## Betonicine

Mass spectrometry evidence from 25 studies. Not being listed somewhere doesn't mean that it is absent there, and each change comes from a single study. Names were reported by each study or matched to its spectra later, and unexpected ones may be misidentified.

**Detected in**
blood plasma (Homo sapiens): 7 studies
blood plasma (Mus musculus): 3 studies
urine (Homo sapiens): 2 studies
feces (Mus musculus): 2 studies
cecal contents (Mus musculus): 2 studies
latex (Hevea brasiliensis): 1 study
liver (Homo sapiens): 1 study
blood serum (Homo sapiens): 1 study
blood serum (Homo sapiens with Plasmodium falciparum): 1 study
cerebrospinal fluid (Homo sapiens): 1 study
feces (Mus musculus with Bacteroides acidifaciens): 1 study
feces (Mus musculus with Clostridia): 1 study
feces (Mus musculus with Escherichia coli): 1 study
stomach contents (Mus musculus): 1 study
proximal small intestine contents (Mus musculus): 1 study
mid small intestine contents (Mus musculus): 1 study
distal small intestine contents (Mus musculus): 1 study
colon contents (Mus musculus): 1 study
cultured cells (Nitzschia lecointei): 1 study
cultured cells (Prochlorococcus marinus): 1 study
cultured cells (Prochlorococcus marinus with Prochlorococcus phage P-SSP7): 1 study
blood plasma (Rattus norvegicus): 1 study
small intestine contents (microbial community with Mus musculus): 1 study
small intestine lumen (microbial community with Homo sapiens): 1 study
stool (microbial community with Homo sapiens): 1 study
lake water (microbial community): 1 study
open ocean seawater (microbial community): 1 study
coastal seawater (microbial community): 1 study
seawater (microbial community): 1 study
sea ice (microbial community): 1 study

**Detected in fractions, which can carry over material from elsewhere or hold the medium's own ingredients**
surface seawater, particulate matter (microbial community): 1 study

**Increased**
cecal contents of adult C57BL/6 mice; streptomycin treatment vs untreated: quantified only in Cecum streptomycin (n=4)
luminal contents of the cecum of C57BL/6 mice; amoxicillin vs vehicle: 8x (n=6)
luminal contents of the colon of C57BL/6 mice; amoxicillin vs vehicle: 6.1x (n=5)
luminal contents of the distal small intestine of C57BL/6 mice; amoxicillin vs vehicle: 2.9x (n=6)

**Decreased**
axenic cultures of the sea-ice diatom Nitzschia lecointei; 4 °C vs -1 °C, both at salinity 32: 2x (n=3)
feces of germ-free C57BL/6 mice; Clostridia consortium colonization vs germ-free: 3x (n=4)
particulate matter from incubated surface seawater microbial community, western Antarctic Peninsula; 3 °C and salinity 21 vs 0 °C and salinity 35: 2.2x (n=3)

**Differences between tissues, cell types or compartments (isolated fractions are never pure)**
particulate matter from sea-ice meltwater near Palmer Station, western Antarctic Peninsula vs particulate matter from surface seawater near Palmer Station, western Antarctic Peninsula; sea-ice meltwater vs seawater: 3.9x lower (n=3)